Title: Protein composition of mildly degenerated human intervertebral disc tissue removed at discectomy

Intervertebral disc tissue was removed from adults having lumbar discectomy for degenerative disc disease and low back pain, then graded by histology. This page covers tissues graded mildly degenerated, which show small clusters of two to three cells and narrow fissures. Proteins were extracted from deparaffinised sections of formalin-fixed, paraffin-embedded tissue and measured by label-free mass spectrometry. Sections like these yield mainly abundant extracellular matrix proteins, so few intracellular proteins are quantified.

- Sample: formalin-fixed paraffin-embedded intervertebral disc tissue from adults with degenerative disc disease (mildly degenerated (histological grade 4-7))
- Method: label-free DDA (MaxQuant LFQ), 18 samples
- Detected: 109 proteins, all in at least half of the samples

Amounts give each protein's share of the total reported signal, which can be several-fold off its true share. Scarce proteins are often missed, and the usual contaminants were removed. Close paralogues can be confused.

COL2A1 [P02458]: 33%; COL1A1 [P02452]: 16%; FN1 [P02751]: 7.9%; COL1A2 [P08123]: 5.1%; ACAN [P16112]: 4.2%; CLU [P10909]: 3.1%; COMP [P49747]: 2.5%; HBA1 [P69905]: 2.4%; HBB [P68871]: 2.1%; CILP [O75339]: 1.9%; DCN [P07585]: 1.8%; PRELP [P51888]: 1.6%; BGN [P21810]: 1.5%; OGN [P20774]: 1.3%; LUM [P51884]: 1.2%; PRG4 [Q92954]: 1.1%.
CHAD [O15335]: 1.1%; FMOD [Q06828]: 1.1%; LYZ [P61626]: 1%; CILP2 [Q8IUL8]: 0.89%; HAPLN1 [P10915]: 0.65%; HTRA1 [Q92743]: 0.5%; MFGE8 [Q08431]: 0.49%; ALB [P02768]: 0.42%; COL6A1 [P12109]: 0.35%; FGFBP2 [Q9BYJ0]: 0.34%; COL6A3 [P12111]: 0.33%; VCAN [P13611]: 0.32%; ABI3BP [Q7Z7G0]: 0.32%; CNMD [O75829]: 0.32%; SERPINE2 [P07093]: 0.24%; RNASE4 [P34096]: 0.22%, found in 17 of 18.
ANG [P03950]: 0.19%, found in 17 of 18; PLA2G2A [P14555]: 0.18%; IGHG1 [P0DOX5]: 0.17%; SRPX2 [O60687]: 0.16%; VTN [P04004]: 0.16%, found in 16 of 18; IGHG3 [P01860]: 0.15%; ACTB [P60709]: 0.15%; COL6A2 [P12110]: 0.15%; IGKC [P01834]: 0.15%; DPT [Q07507]: 0.13%, found in 17 of 18; FGG [P02679]: 0.13%; FGA [P02671]: 0.12%, found in 17 of 18; APOA1 [P02647]: 0.11%, found in 14 of 18; TIMP3 [P35625]: 0.097%, found in 14 of 18; TTR [P02766]: 0.095%, found in 15 of 18; TGFBI [Q15582]: 0.088%, found in 17 of 18.
COL11A2 [P13942]: 0.079%, found in 16 of 18; COL9A2 [Q14055]: 0.073%, found in 16 of 18; FTL [P02792]: 0.072%, found in 13 of 18; GAPDH [P04406]: 0.066%; ANXA2/ANXA2P2 [P07355]: 0.063%; APCS [P02743]: 0.061%, found in 15 of 18; HSPG2 [P98160]: 0.061%, found in 17 of 18; CCDC80 [Q76M96]: 0.061%, found in 14 of 18; PLG [P00747]: 0.06%, found in 13 of 18; COL11A1 [P12107]: 0.057%, found in 14 of 18; SERPINA5 [P05154]: 0.056%, found in 12 of 18; S100A4 [P26447]: 0.055%, found in 14 of 18; PCOLCE2 [Q9UKZ9]: 0.054%, found in 14 of 18; PGK1 [P00558]: 0.054%, found in 17 of 18; H2BC13/H2BC14/H2BC15/… [Q99880]: 0.053%, found in 17 of 18; HBD [P02042]: 0.053%, found in 15 of 18.
C3 [P01024]: 0.051%, found in 15 of 18; H4C1 [P62805]: 0.051%, found in 16 of 18; A2M [P01023]: 0.049%, found in 12 of 18; ENO1 [P06733]: 0.049%, found in 17 of 18; GSN [P06396]: 0.046%, found in 15 of 18; POSTN [Q15063]: 0.046%, found in 12 of 18; H2AC14/H2AC12/H2AJ/… [Q99878]: 0.045%, found in 15 of 18; SOD3 [P08294]: 0.043%, found in 14 of 18; PKM [P14618]: 0.042%, found in 15 of 18; PRDX2 [P32119]: 0.042%, found in 17 of 18; VIM [P08670]: 0.042%; FGB [P02675]: 0.041%, found in 16 of 18; QSOX1 [O00391]: 0.039%, found in 14 of 18; FBN1 [P35555]: 0.039%, found in 14 of 18; TIMP1 [P01033]: 0.039%, found in 13 of 18; IGHG2 [P01859]: 0.039%, found in 10 of 18.
EEF1A1/EEF1A1P5/EEF1A2 [P68104]: 0.038%, found in 17 of 18; ITIH2 [P19823]: 0.036%, found in 12 of 18; ANGPTL2 [Q9UKU9]: 0.035%, found in 13 of 18; SERPINA1 [P01009]: 0.031%, found in 14 of 18; CXCL12 [P48061]: 0.029%, found in 12 of 18; THBS1 [P07996]: 0.029%, found in 14 of 18; ANXA5 [P08758]: 0.029%, found in 15 of 18; MSN [P26038]: 0.028%, found in 11 of 18; ANXA1 [P04083]: 0.028%, found in 14 of 18; LDHA [P00338]: 0.028%, found in 14 of 18; ASPN [Q9BXN1]: 0.028%, found in 14 of 18; COL9A3 [Q14050]: 0.027%, found in 10 of 18; ITIH6 [Q6UXX5]: 0.022%, found in 15 of 18; PCOLCE [Q15113]: 0.022%, found in 12 of 18; CHRDL2 [Q6WN34]: 0.02%, found in 9 of 18; PRDX1 [Q06830]: 0.018%, found in 13 of 18.
APOA4 [P06727]: 0.018%, found in 13 of 18; TNC [P24821]: 0.016%, found in 11 of 18; CLEC11A [Q9Y240]: 0.016%, found in 10 of 18; HTRA3 [P83110]: 0.014%, found in 12 of 18; F13A1 [P00488]: 0.013%, found in 10 of 18; HRG [P04196]: 0.013%, found in 10 of 18; IGHA1 [P01876]: 0.012%, found in 12 of 18; MATN4 [O95460]: 0.012%, found in 10 of 18; PLOD1 [Q02809]: 0.012%, found in 12 of 18; CLEC3A [O75596]: 0.011%, found in 10 of 18; ECM1 [Q16610]: 0.0091%, found in 11 of 18; TF [P02787]: 0.0065%, found in 12 of 18; C4A [P0C0L4]: 0.0053%, found in 10 of 18.

The top of the list is cartilage-type extracellular matrix: type II collagen leads, followed by type I collagen, fibronectin and aggrecan, together with COMP, CILP, CILP2, HAPLN1, chondroadherin and the small leucine-rich proteoglycans decorin, biglycan, fibromodulin, lumican, prolargin and mimecan. Haemoglobin, albumin, immunoglobulins and fibrinogen point to blood or plasma trapped in the excised tissue. Surgical specimens can mix nucleus pulposus with annulus fibrosus, which would account for the type I collagen alongside the type II collagen of a more cartilage-like matrix.